## B7Z4Q0 – cDNA FLJ55728, highly similar to ADP-ribosylation factor GTPase-activating protein 3, Homo sapiens

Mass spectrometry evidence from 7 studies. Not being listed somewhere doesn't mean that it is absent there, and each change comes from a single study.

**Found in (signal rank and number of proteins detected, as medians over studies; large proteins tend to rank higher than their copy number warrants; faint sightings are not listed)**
- coronary artery smooth muscle cells: no. 1100 of 3400 (1 study)
- SEM cells: no. 2600 of 8100 (1 study)
- T24 cells: no. 2300 of 5700 (1 study)
- gingival fibroblasts (Homo sapiens with Human alphaherpesvirus 1): no. 2200 of 5200 (1 study)
- HMC3 cells: no. 3300 of 8200 (1 study)
- H9 embryonic stem cells: no. 2500 of 4600 (1 study)

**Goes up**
- triple-negative breast tumor vs matched adjacent non-tumor tissue — surgically resected breast tissue from patients with triple-negative breast cancer — 1.9x (n=9)
- CTCF degradation by IAA (24 h) vs untreated — human SEM B-cell acute lymphoblastic leukemia cells carrying an auxin-inducible degron on CTCF — 1.4x (n=3)
- CTCF degradation by IAA (48 h) vs untreated — human SEM B-cell acute lymphoblastic leukemia cells carrying an auxin-inducible degron on CTCF — 1.7x (n=3)